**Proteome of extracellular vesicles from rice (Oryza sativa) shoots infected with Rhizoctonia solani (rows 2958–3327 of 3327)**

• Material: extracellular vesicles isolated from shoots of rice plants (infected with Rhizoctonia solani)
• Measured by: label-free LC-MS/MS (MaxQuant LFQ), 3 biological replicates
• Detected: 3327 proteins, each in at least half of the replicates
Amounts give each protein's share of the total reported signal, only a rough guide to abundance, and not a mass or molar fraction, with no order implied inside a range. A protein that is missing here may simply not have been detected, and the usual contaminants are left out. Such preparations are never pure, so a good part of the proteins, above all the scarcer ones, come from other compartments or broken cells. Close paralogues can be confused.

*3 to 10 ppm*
ABCG48 (ABC transporter G family member 48) [Q8GU84]; ACLA-2/ACLA-1 (ATP-citrate synthase alpha chain protein 2) [Q2QZ86]; ADF2 (Actin-depolymerizing factor 2) [Q9AY76]; ADF7 (Actin-depolymerizing factor 7) [Q0DLA3]; AGPL3 (Glucose-1-phosphate adenylyltransferase large subunit 3, chloroplastic/amyloplastic) [Q688T8]; Aldh2a (Mitochondrial aldehyde dehydrogenase ALDH2a) [Q9LRI6]; ARP3 (Actin-related protein 3) [Q6K908]; BGLU26 (Beta-glucosidase 26) [A3BMZ5]; BIPP2C2 (Probable protein phosphatase 2C 34) [Q94H98]; CATC (Catalase isozyme C) [Q10S82]; CESA2 (Probable cellulose synthase A catalytic subunit 2 [UDP-forming]) [Q84M43].
CESA5/CESA3/CESA6 (Probable cellulose synthase A catalytic subunit 5 [UDP-forming]) [Q851L8]; CHLD (Magnesium-chelatase subunit ChlD, chloroplastic) [Q6ATS0]; CHS1 (Chalcone synthase 1) [Q2R3A1]; CML16 (Probable calcium-binding protein CML16) [Q5ZCK5]; DAHPS2 (Phospho-2-dehydro-3-deoxyheptonate aldolase 2, chloroplastic) [Q75W16]; DAPF (Diaminopimelate epimerase, chloroplastic) [Q2QNF7]; DBB1 (DNA damage-binding protein 1) [Q6L4S0]; EFTS (Elongation factor Ts, mitochondrial) [Q6ZJS7]; EXLA2 (Expansin-like A2) [Q7XCL0]; FLOT1 (Flotillin-like protein 1) [Q9AV57]; G1L7/G1L8/G1L9 (Protein G1-like7) [Q941W1].
GCD1 (Protein GAMETE CELL DEFECTIVE 1, mitochondrial) [Q8S2G4]; GEP (Probable glutamyl endopeptidase, chloroplastic) [Q10MJ1]; GER4 (Germin-like protein 1-1) [Q7F731]; GLB (Nitrogen regulatory protein P-II homolog) [Q6AUR2]; GOS2 (Protein translation factor SUI1 homolog) [Q0D5W6]; GSH1-2 (Glutamate--cysteine ligase B, chloroplastic) [Q6Z3A3]; HCF101 (Fe-S cluster assembly factor HCF101, chloroplastic) [Q0JJS8]; HGO (Homogentisate 1,2-dioxygenase) [Q5VRH4]; HRD3 (ERAD-associated E3 ubiquitin-protein ligase component HRD3) [Q10NT7]; ILL5 (IAA-amino acid hydrolase ILR1-like 5) [Q7XUA8]; LOC_Os03g05520 (Expressed protein) [Q8H080].
LOC_Os03g06240 (YTH domain-containing family protein) [Q10RI4]; LOC_Os03g12730 (non-specific serine/threonine protein kinase) [Q10PM6]; LOC_Os03g13220 (Expressed protein) [Q10PG5]; LOC_Os03g15920 (Expressed protein) [Q10NL7]; LOC_Os03g15940 (LIM-domain protein) [Q84Q79]; LOC_Os03g17000 (UDP-glucose 4,6-dehydratase) [Q10N92]; LOC_Os03g19960 (RNA helicase) [Q10MC6]; LOC_Os03g20530 (Expressed protein) [Q10M67]; LOC_Os03g26630 (Os03g0383800 protein) [Q10KI0]; LOC_Os03g41510 (Os03g0611200 protein) [Q75H72]; LOC_Os03g43020 (Prefoldin subunit 4) [Q53K63].
LOC_Os03g50390 (non-specific serine/threonine protein kinase) [Q10E10]; LOC_Os03g55730 (BOS complex subunit TMEM147) [Q10EM0]; LOC_Os03g56410 (Expressed protein) [Q8H8N1]; LOC_Os03g57130 (Cell differentiation protein rcd1, putative, expressed) [Q10CF3]; LOC_Os03g58740 (Expressed protein) [Q10BX5]; LOC_Os03g60920 (Methylase family protein, expressed) [Q852B9]; LOC_Os03g61600 (phosphoribosylformylglycinamidine cyclo-ligase) [Q850Z8]; LOC_Os10g04620 (Hydrolase, alpha/beta fold family protein, putative, expressed) [Q33B71]; LOC_Os10g06130 (Os10g0151800 protein) [Q33B10]; LOC_Os10g08026 (Lecithin:cholesterol acyltransferase family protein, expressed) [Q10A29]; LOC_Os10g22380 (glutamate--tRNA ligase) [Q8S5M6].
LOC_Os10g30162 (Hsp20/alpha crystallin family protein, expressed) [Q109M7]; LOC_Os10g33290 (Os10g0471400 protein) [Q337L2]; LOC_Os10g36400 (Expressed protein) [Q8L4S9]; LOC_Os10g36470 (Methionine aminopeptidase) [Q337D3]; LOC_Os10g36760 (Os10g0511400 protein) [Q7XCY0]; LOC_Os10g38489 (glutathione transferase) [Q9FUE3]; LOC_Os10g39430 (Expressed protein) [Q7XCN0]; LOC_Os10g41710 (Chloroplast chaperonin 10, putative, expressed) [Q7XC09]; LOC_Os11g05556 (signal-recognition-particle GTPase) [Q53QG1]; LOC_Os11g06860 (Expressed protein) [Q53JH1]; LOC_Os11g35400 (Long-chain-fatty-acid--CoA ligase) [Q2R2L5].
LOC_Os11g38900 (Os11g0602200 protein) [Q2R1K5]; LOC_Os11g45990 (Os11g0687100 protein) [Q2QZH3]; LOC_Os12g02820 (Ethanolamine-phosphate cytidylyltransferase) [Q2QYF8]; LOC_Os12g06260 (Harpin-induced protein 1 containing protein, expressed) [Q2QXF1]; LOC_Os12g07590 (protein-tyrosine-phosphatase) [Q2QX07]; LOC_Os12g13320 (argininosuccinate synthase) [Q2QVC1]; LOC_Os12g37780 (Calmodulin-binding protein MPCBP, putative, expressed) [Q2QNH6]; mdr11 (MDR-like ABC transporter) [Q8GU75]; MPK12 (Mitogen-activated protein kinase 12) [Q5Z9J0]; MRS2-I (Magnesium transporter MRS2-I) [Q10D38]; MS (Malate synthase) [Q7XUG1].
ndhA (NAD(P)H-quinone oxidoreductase subunit 1, chloroplastic) [P12124]; OPR7 (12-oxophytodienoate reductase 7) [Q6Z965]; Os01g0110400 (Os01g0110400 protein) [Q9ASK5]; Os01g0134900 (Os01g0134900 protein) [B9EZD5]; Os01g0174100 (Os01g0174100 protein) [Q5VR10]; Os01g0281400 (Coatomer subunit beta-2) [Q0JNK5]; Os01g0357100 (Ferredoxin--nitrite reductase, chloroplastic) [Q42997]; Os01g0377700 (NPL4-like protein) [Q9AS33]; Os01g0513100 (Probable protein phosphatase 2C 3) [Q0JMD4]; Os01g0526100 (Os01g0526100 protein) [Q8L460]; Os01g0558850 (Os01g0558850 protein) [A0A0P0V430].
Os01g0565600 (Os01g0565600 protein) [Q656U1]; Os01g0610400 (Os01g0610400 protein) [A2ZVA8]; Os01g0652100 (Os01g0652100 protein) [Q8RZF8]; Os01g0652300 (Phospholipase A1-II 4) [B9EYD3]; Os01g0667200 (persulfide dioxygenase) [Q5QLQ5]; Os01g0688200 (Os01g0688200 protein) [A0A0P0V6T5]; Os01g0703600 (Os01g0703600 protein) [Q0JK13]; Os01g0749200 (Large ribosomal subunit protein uL13c) [Q94J17]; Os01g0752200 (3-hydroxyisobutyryl-CoA hydrolase) [Q5JMX9]; Os01g0758400 (Phosphatidate cytidylyltransferase) [A0A0P0V8C6]; Os01g0777000 (Conserved oligomeric Golgi complex subunit 1) [A0A0P0V8W3].
Os01g0818600 (non-specific serine/threonine protein kinase) [A0A0P0V9R0]; Os01g0818700 (Os01g0818700 protein) [C7IWS6]; Os01g0821800 (Os01g0821800 protein) [Q8RUP8]; Os01g0827700 (Os01g0827700 protein) [Q941W9]; Os01g0831200 (EIP1) [Q5N9K2]; Os01g0860500 (chitinase) [O49827]; Os01g0862200 (Os01g0862200 protein) [A0A0P0VAP1]; Os01g0875500 (Beta-galactosidase 3) [Q5N8X6]; Os01g0878900 (Os01g0878900 protein) [Q8L3U9]; Os01g0885000 (Os01g0885000 protein) [Q8S0R8]; Os01g0958100 (Os01g0958100 protein) [Q5JK67].
Os01g0963400 (Thioredoxin Y, chloroplastic) [Q5JMR9]; Os01g0966000 (Os01g0966000 protein) [Q8LHD1]; Os02g0107600 (Os02g0107600 protein) [Q6ETT9]; Os02g0168600 (ubiquitinyl hydrolase 1) [Q6H6D4]; Os02g0173100 (Os02g0173100 protein) [Q6H516]; Os02g0178500 (Os02g0178500 protein) [Q6ETM2]; Os02g0180500 (Chorismate mutase) [Q6H819]; Os02g0202300 (Os02g0202300 protein) [Q0E2Z5]; Os02g0217500 (Protein CLP1 homolog) [Q6Z6M0]; Os02g0234500 (Os02g0234500 protein) [Q6EUK5]; Os02g0288200 (Os02g0288200 protein) [Q6K8A9].
Os02g0435000 (Translocation protein SEC62) [Q67U13]; Os02g0474700 (Os02g0474700 protein) [Q6K6G8]; Os02g0524600 (Os02g0524600 protein) [Q6H7B2]; Os02g0557600 (Os02g0557600 protein) [Q6YVX8]; Os02g0565100 (Nucleoside diphosphate kinase) [Q6Z7E5]; Os02g0580900 (Os02g0580900 protein) [Q6EP35]; Os02g0600200 (Os02g0600200 protein) [Q6K5H8]; Os02g0606000 (Os02g0606000 protein) [A0A0P0VLH7]; Os02g0643000 (Os02g0643000 protein) [Q6H7R1]; Os02g0661000 (Os02g0661000 protein) [A0A0N7KFT8]; Os02g0668400 (Os02g0668400 protein) [Q6ESS0].
Os02g0670500 (Os02g0670500 protein) [Q6ESP9]; Os02g0709200 (histidinol-phosphate transaminase) [Q0DY86]; Os02g0717500 (Os02g0717500 protein) [Q6ZGV7]; Os02g0722500 (Os02g0722500 protein) [Q6Z653]; Os02g0736400 (dihydropyrimidine dehydrogenase (NADP(+))) [Q6Z744]; Os02g0777800 (non-specific serine/threonine protein kinase) [A0A0P0VQA6]; Os02g0779200 (Os02g0779200 protein) [A0A0P0VQ78]; Os02g0793300 (Os02g0793300 protein) [Q6K683]; Os02g0800000 (Os02g0800000 protein) [Q69IK7]; Os02g0822200 (Ubiquitin carboxyl-terminal hydrolase) [Q6K6Z5]; Os03g0131900 (Probable signal recognition particle 43 kDa protein, chloroplastic) [Q8LSQ2].
Os03g0135200 (glutathione transferase) [Q0DVD9]; Os03g0143800 (Os03g0143800 protein) [A0A0P0VSX5]; Os03g0283600 (Cardiolipin synthase (CMP-forming)) [Q8H8U0]; Os03g0301200 (Os03g0301200 protein) [A0A0P0VX79]; Os03g0315800 (Small ribosomal subunit protein bS1c) [Q0DSD6]; Os03g0439500 (Os03g0439500 protein) [B7EDK8]; Os03g0612600 (Os03g0612600 protein) [A0A0P0W059]; Os03g0674300 (Os03g0674300 protein) [A0A0P0W210]; Os03g0773700 (non-specific serine/threonine protein kinase) [Q0DN56]; Os03g0777600 (Os03g0777600 protein) [Q0DN33]; Os03g0786900 (Os03g0786900 protein) [A0A0N7KI63].
Os03g0827700 (DEAD-box ATP-dependent RNA helicase 3, chloroplastic) [Q0DM51]; Os04g0105700 (Os04g0105700 protein) [Q84VC9]; Os04g0119400 (Pyruvate dehydrogenase E1 component subunit alpha-3, chloroplastic) [Q7XTJ3]; Os04g0223000 (Os04g0223000 protein) [Q0JEQ3]; Os04g0252400 (Probable protein transport Sec1a) [Q7XWP3]; Os04g0382100 (Os04g0382100 protein) [Q0JDR8]; Os04g0419700 (Receptor-like serine/threonine-protein kinase) [Q7XQX5]; Os04g0430000 (non-specific serine/threonine protein kinase) [Q0JD58]; Os04g0430200 (Os04g0430200 protein) [Q0JD56]; Os04g0445200 (Os04g0445200 protein) [Q0JCX3]; Os04g0446200 (Os04g0446200 protein) [A0A0P0WAL8].
Os04g0492100 (RBR-type E3 ubiquitin transferase) [Q0JC49]; Os04g0497600 (Os04g0497600 protein) [Q7XQH8]; Os04g0541100 (Os04g0541100 protein) [Q0JBC9]; Os04g0609600 (Probable protein phosphatase 2C 44) [Q0JAA0]; Os04g0623800 (Aminomethyltransferase) [Q7XPR2]; Os04g0626900 (Os04g0626900 protein) [A0A0P0WF83]; Os04g0653100 (Os04g0653100 protein) [A0A0P0WFP9]; Os04g0661300 (Os04g0661300 protein) [Q7XQZ5]; Os04g0669500 (Probable carboxylesterase Os04g0669500) [Q0J969]; Os04g0683800 (Os04g0683800 protein) [Q7XPV3]; Os05g0101400 (Large ribosomal subunit protein bL28c) [Q9FW34].
Os05g0125200 (non-specific serine/threonine protein kinase) [Q6L4L2]; Os05g0141700 (Os05g0141700 protein) [Q75KG7]; Os05g0145600 (Os05g0145600 protein) [Q6ASS1]; Os05g0150000 (Pyridoxal phosphate homeostasis protein) [B9FMH1]; Os05g0190300 (Os05g0190300 protein) [Q5KQB4]; Os05g0337400 (Os05g0337400 protein) [A0A0P0WL76]; Os05g0345400 (Os05g0345400 protein) [Q5W6S3]; Os05g0346100 (Os05g0346100 protein) [Q5W6R5]; Os05g0397650 (RING-type E3 ubiquitin transferase) [A0A0P0WLY2]; Os05g0402900 (Os05g0402900 protein) [Q0DIB3]; Os05g0406800 (non-specific serine/threonine protein kinase) [Q6L550].
Os05g0421300 (Os05g0421300 protein) [Q6L4Y6]; Os05g0438800 (Actin) [Q75HX0]; Os05g0494900 (Os05g0494900 protein) [Q0DH32]; Os05g0526200 (Os05g0526200 protein) [Q65X91]; Os05g0526400 (Reticulon-like protein) [Q65X89]; Os05g0536400 (Os05g0536400 protein) [B9FLB9]; Os05g0555600 (Glutamate synthase 2 [NADH], chloroplastic) [Q0DG35]; Os05g0583100 (Os05g0583100 protein) [Q0DFL5]; Os05g0594500 (Os05g0594500 protein) [Q5TKG2]; Os05g0597100 (Os05g0597100 protein) [Q0DFD6]; Os06g0121500 (Os06g0121500 protein) [Q0DF21].
Os06g0137700 (GDP-mannose 4,6-dehydratase) [Q5VPH2]; Os06g0167000 (Os06g0167000 protein) [A0A0P0WSW9]; Os06g0174400 (Os06g0174400 protein) [Q9LWK1]; Os06g0214800 (Os06g0214800 protein) [Q69Y18]; Os06g0214900 (demethylphylloquinone reductase) [Q69Y16]; Os06g0231300 (Os06g0231300 protein) [Q67X37]; Os06g0274200 (H/ACA ribonucleoprotein complex subunit 2) [Q9FP19]; Os06g0300800 (Os06g0300800 protein) [Q5ZA31]; Os06g0305200 (Os06g0305200 protein) [Q5Z4E0]; Os06g0338900 (Translation initiation factor eIF2B subunit gamma) [Q5Z6D2]; Os06g0339800 (Large ribosomal subunit protein uL30m) [Q5Z890].
Os06g0354500 (Acyl-coenzyme A oxidase) [Q69XR7]; Os06g0367500 (Endoplasmic reticulum transmembrane protein) [A0A0P0WWH9]; Os06g0472400 (Os06g0472400 protein) [A0A0P0WWK3]; Os06g0474200 (Os06g0474200 protein) [B7F9Q5]; Os06g0489500 (tRNA(adenine(34)) deaminase) [Q67VW4]; Os06g0498400 (alpha-glucan, water dikinase) [Q0DC10]; Os06g0567900 (L-ascorbate oxidase) [Q5Z5T3]; Os06g0632200 (tryptophan synthase) [Q67VM2]; Os06g0646400 (Os06g0646400 protein) [Q67W58]; Os06g0655100 (D-3-phosphoglycerate dehydrogenase) [A0A0P0WZL3]; Os06g0668200 (Phosphoglycerate kinase) [Q655T1].
Os06g0681600 (Peroxidase) [Q653X4]; Os06g0699900 (26S proteasome non-ATPase regulatory subunit 2 homolog) [B9FQQ6]; Os06g0702500 (Os06g0702500 protein) [Q5Z8W3]; Os06g0704500 (Os06g0704500 protein) [Q0D9Q0]; Os06g0708832 (Os06g0708832 protein) [Q5Z9H5]; Os06g0724100 (Os06g0724100 protein) [Q5YLY5]; Os06g0730600 (Prolyl endopeptidase) [Q5Z417]; Os07g0108300 (Alanine aminotransferase 2) [Q69UU3]; Os07g0111600 (Purple acid phosphatase) [Q8H5T7]; Os07g0162400 (Os07g0162400 protein) [Q8GSJ3]; Os07g0202900 (Small ribosomal subunit protein mS29) [Q0D7X1].
Os07g0418600 (Os07g0418600 protein) [Q8H5X2]; Os07g0438500 (Os07g0438500 protein) [Q0D6U7]; Os07g0447800 (phosphoglucomutase (alpha-D-glucose-1,6-bisphosphate-dependent)) [Q7XHZ2]; Os07g0452500 (Os07g0452500 protein) [Q7EY59]; Os07g0456700 (Os07g0456700 protein) [Q84YR7]; Os07g0476500 (Peptidyl-prolyl cis-trans isomerase) [Q7EYT3]; Os07g0498400 (non-specific serine/threonine protein kinase) [Q0D699]; Os07g0501600 (Os07g0501600 protein) [A0A0P0X6H7]; Os07g0556300 (Os07g0556300 protein) [Q0D5J6]; Os07g0562800 (Os07g0562800 protein) [A0A0P0X7H4]; Os07g0599000 (Os07g0599000 protein) [Q7XAM2].
Os07g0613300 (Exportin-T) [Q8H3A7]; Os07g0617800 (alanine transaminase) [Q0D4M5]; Os07g0628900 (Os07g0628900 protein) [Q8GSC2]; Os07g0639900 (Thymidylate kinase) [A3BMN8]; Os07g0641200 (Os07g0641200 protein) [A0A0P0X993]; Os07g0661100 (UDP-N-acetylglucosamine--dolichyl-phosphate N-acetylglucosaminephosphotransferase) [Q7EZZ0]; Os07g0661700 (Os07g0661700 protein) [Q8H2U6]; Os08g0206600 (Os08g0206600 protein) [Q6ZKK5]; Os08g0288200 (Probable adenylate kinase 5, chloroplastic) [Q0J6P7]; Os08g0480100 (Os08g0480100 protein) [Q6Z245]; Os08g0542900 (Os08g0542900 protein) [Q6ZJG0].
Os08g0547800 (Os08g0547800 protein) [Q6YSZ8]; Os08g0554000 (Os08g0554000 protein) [Q6Z3F7]; Os08g0557400 (acid phosphatase) [Q6ZJ11]; Os09g0244900 (Os09g0244900 protein) [B7EPE7]; Os09g0362500 (Aminopeptidase M1-C) [Q0J2B5]; Os09g0439600 (Exocyst subunit Exo70 family protein) [Q69P90]; Os09g0491676 (Os09g0491676 protein) [B7EA34]; Os09g0505700 (Ribulose-phosphate 3-epimerase, cytoplasmic isoform) [Q9SE42]; Os09g0558300 (Os09g0558300 protein) [A0A0N7KR93]; Os10g0509200 (Os10g0509200 protein) [A0A0N7KS21]; Os10g0530500 (Os10g0530500 protein) [A0A0P0XX30].
Os10g0578000 (Os10g0578000 protein) [Q0IVD2]; Os11g0479232 (Os11g0479232 protein) [A0A0P0Y212]; Os11g0562100 (Terpene cyclase/mutase family member) [Q0IS49]; Os11g0572700 (prolycopene isomerase) [B0L964]; Os12g0131701 (Os12g0131701 protein) [A0A0P0Y6T6]; Os12g0163700 (Actin) [Q0IPW3]; Os12g0285100 (Os12g0285100 protein) [A0A0P0Y944]; Os12g0430000 (Os12g0430000 protein) [A0A0P0Y9Y8]; OsASL1 (Argininosuccinate lyase) [Q10MK5]; OSJNBb0004A17.4 (OSJNBb0004A17.4 protein) [Q7XPI5]; P0045D08.120 (Chloride channel protein) [Q6ZDC2].
P0498F03.12 (Os09g0518900 protein) [Q69IU1]; P0560C03.1 (threonine synthase) [Q6L4H5]; P0617C02.121 (Os07g0105900 protein) [Q8L4N7]; PRMT1 (Protein arginine N-methyltransferase 1) [Q0J2C6]; prx86 (Peroxidase) [Q5Z7J2]; RBP-208 (RNA-binding protein 208) [Q6YZW2]; RPN7 (26S proteasome non-ATPase regulatory subunit 6) [Q8W425]; TPR1 (Protein TPR1) [Q5NBT9]; TRX-X (Thioredoxin X, chloroplastic) [Q7XKD0]; U2AF35B (Splicing factor U2af small subunit B) [Q6AUG0]; USP (UDP-sugar pyrophosphorylase) [Q5Z8Y4].

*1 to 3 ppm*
ALS1 (Acetolactate synthase 1, chloroplastic) [Q6K2E8]; APX6 (Probable L-ascorbate peroxidase 6, chloroplastic/mitochondrial) [P0C0L1]; APX7 (Probable L-ascorbate peroxidase 7, chloroplastic) [Q7XJ02]; ASA2 (Anthranilate synthase alpha subunit 2, chloroplastic) [Q9XJ29]; CDKF-1 (Cyclin-dependent kinase F-1) [Q5Z754]; DUT (Deoxyuridine 5'-triphosphate nucleotidohydrolase) [Q10FF9]; DXR (1-deoxy-D-xylulose 5-phosphate reductoisomerase, chloroplastic) [Q8W250]; LOC_Os03g14280 (Clp amino terminal domain containing protein, expressed) [Q10P51]; LOC_Os03g20300 (Glucose-6-phosphate 1-dehydrogenase) [Q10M94]; LOC_Os03g48090 (Os03g0685600 protein) [Q10F11]; LOC_Os03g55350 (Cucumisin-like serine protease, putative, expressed) [Q94H95]; LOC_Os10g35960 (Malic enzyme) [Q337E9]; LOC_Os12g07260 (DNA-binding protein, putative, expressed) [Q2QX42]; LOC_Os12g13460 (Os12g0236900 protein) [Q2QVA7]; Os01g0118000 (Fructose-bisphosphate aldolase) [Q94JJ0]; Os01g0250900 (Os01g0250900 protein) [Q5NBD6]; Os01g0284700 (Peptidyl-prolyl cis-trans isomerase) [A0A0P0V1A9]; Os01g0528800 (Os01g0528800 protein) [Q5QM39]; Os01g0658500 (ESCRT-II complex subunit VPS25) [A0A0P0V6A0]; Os01g0710000 (Os01g0710000 protein) [Q5NAI9]; Os01g0795400 (Os01g0795400 protein) [Q0JIK4]; Os01g0851000 (Os01g0851000 protein) [Q5N7A1]; Os01g0913100 (Os01g0913100 protein) [Q5N7W9]; Os01g0916600 (Os01g0916600 protein) [Q7F2X8]; Os01g0960500 (Os01g0960500 protein) [Q5JMT9]; Os02g0173500 (choline-phosphate cytidylyltransferase) [Q6H513]; Os02g0469200 (Os02g0469200 protein) [A0A0P0VIX3]; Os02g0469600 (Os02g0469600 protein) [Q6K7A3].
Os02g0610400 (Os02g0610400 protein) [Q6K6X2]; Os02g0612000 (GrpE protein homolog) [A0A0P0VLJ4]; Os02g0702800 (Os02g0702800 protein) [Q0DYC1]; Os02g0754300 (Large ribosomal subunit protein uL29c) [Q6Z6A0]; Os03g0145800 (Os03g0145800 protein) [A0A0P0VT12]; Os03g0859600 (Os03g0859600 protein) [A0A0P0W6L8]; Os04g0218400 (Methyltransferase) [A0A0P0W7Y1]; Os04g0270100 (Os04g0270100 protein) [Q0JEI2]; Os04g0403500 (Os04g0403500 protein) [Q7XVF8]; Os04g0415200 (HVA22-like protein) [Q0JDB4]; Os04g0438500 (Os04g0438500 protein) [Q7XRA6]; Os04g0465600 (Os04g0465600 protein) [Q7XUY5]; Os05g0110300 (Os05g0110300 protein) [A0A0N7KK10]; Os05g0230900 (Lactoylglutathione lyase) [Q0DJT2]; Os05g0323800 (Os05g0323800 protein) [A0A0P0WKU1]; Os05g0503300 (assimilatory sulfite reductase (ferredoxin)) [A0A0P0WP74]; Os06g0106000 (Putative septum site-determining protein MinD) [Q9LWY6]; Os06g0118700 (Os06g0118700 protein) [Q5VPR6]; Os06g0163200 (Os06g0163200 protein) [Q0DEB5]; Os06g0256500 (Glucose-6-phosphate isomerase, cytosolic B) [P42863]; Os06g0260000 (Os06g0260000 protein) [Q0DD34]; Os06g0486800 (Formate dehydrogenase 1, mitochondrial) [Q9SXP2]; Os06g0573600 (Beta-galactosidase 9) [Q5Z7L0]; Os06g0601100 (Os06g0601100 protein) [Q69XK9]; Os07g0147900 (Ferredoxin--NADP reductase, embryo isozyme, chloroplastic) [O23877]; Os07g0245100 (Os07g0245100 protein) [Q0D7H8]; Os07g0570500 (Os07g0570500 protein) [A0A0N7KNP9]; Os07g0577700 (Succinate--CoA ligase [ADP-forming] subunit alpha, mitochondrial) [Q6ZL94].
Os07g0608400 (PHD finger protein ALFIN-LIKE 9) [Q6YTY3]; Os07g0608500 (30S ribosomal protein S3, chloroplastic) [Q6YTY2]; Os07g0638100 (Os07g0638100 protein) [Q8GVH2]; Os07g0694600 (Arogenate dehydratase) [Q6Z3Y3]; Os08g0110800 (Os08g0110800 protein) [A0A0P0XB22]; Os08g0190200 (Os08g0190200 protein) [A0A0P0XCP2]; Os08g0299000 (Os08g0299000 protein) [Q69LQ9]; Os08g0390200 (Os08g0390200 protein) [A0A0P0XFE8]; Os08g0559600 (dihydroxy-acid dehydratase) [Q6YZH8]; Os09g0279500 (Small ribosomal subunit protein cS22) [Q6H443]; Os09g0453800 (Os09g0453800 protein) [A0A0P0XMX9]; Os09g0467100 (Phosphoribosylaminoimidazole-succinocarboxamide synthase, chloroplastic) [Q6YXG8]; Os10g0467600 (Eukaryotic translation initiation factor isoform 4E-2) [P48600]; Os10g0504650 (Nonspecific lipid-transfer protein 2, putative) [Q7G2C5]; Os12g0636200 (Os12g0636200 protein) [A0A0P0YCY6]; P0047B08.9 (Malate dehydrogenase) [Q94JA2]; PURA2 (Adenylosuccinate synthetase 2, chloroplastic) [Q851S8]; RBP-P (RNA-binding protein P) [Q9LJ04]; RF2b (Transcription factor RF2b) [Q6S4P4]; RIBA1 (Probable bifunctional riboflavin biosynthesis protein RIBA 1, chloroplastic) [Q6Z234]; rpoA (DNA-directed RNA polymerase subunit alpha) [P0C500]; SERR (Serine racemase) [Q7XSN8]; TUBG2 (Tubulin gamma-2 chain) [O49068].

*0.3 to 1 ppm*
CHLH (Magnesium-chelatase subunit ChlH, chloroplastic) [Q10M50]; MDAR5 (Monodehydroascorbate reductase 5, chlorplastic) [Q84PW3]; Os01g0693800 (threonine synthase) [Q8LJJ2]; Os05g0244500 (Os05g0244500 protein) [Q5W708]; Os09g0571400 (Peptidyl-prolyl cis-trans isomerase) [Q651B0].